# 2-Hydroxysebacic acid

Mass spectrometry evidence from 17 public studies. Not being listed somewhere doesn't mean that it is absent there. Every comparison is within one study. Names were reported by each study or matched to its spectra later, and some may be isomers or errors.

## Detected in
blood plasma (Homo sapiens): 5 studies
colon contents (Mus musculus): 2 studies
cecal contents (Mus musculus): 2 studies
skeletal muscle (Bos taurus): 1 study
feces (Homo sapiens): 1 study
cecum (Mus musculus with Escherichia coli): 1 study
cecum (Mus musculus): 1 study
blood serum (Mus musculus): 1 study
colon mucosa (Mus musculus): 1 study
stomach contents (Mus musculus): 1 study
proximal small intestine contents (Mus musculus): 1 study
mid small intestine contents (Mus musculus): 1 study
distal small intestine contents (Mus musculus): 1 study
edible part (Olea europaea): 1 study
rumen fluid (Ovis aries): 1 study
urine (Rattus norvegicus): 1 study
blood plasma (Rattus norvegicus): 1 study
edible part (Spinacia oleracea): 1 study
feces (microbial community with Homo sapiens): 1 study

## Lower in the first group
galactooligosaccharide diet vs control diet [colonic contents of adult C57BL/6 mice]: 8-fold (n=6)